REEP4 Receptor expression-enhancing protein in Sus scrofa

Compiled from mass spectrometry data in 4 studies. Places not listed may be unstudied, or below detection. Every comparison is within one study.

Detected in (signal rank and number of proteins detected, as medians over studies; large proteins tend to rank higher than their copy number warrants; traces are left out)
pancreas: no. 2300 of 6500 (2 studies, 2000 to 2600)
pituitary gland: no. 4100 of 6400 (1 study)
pancreatic ductal organoids: no. 5000 of 8300 (1 study)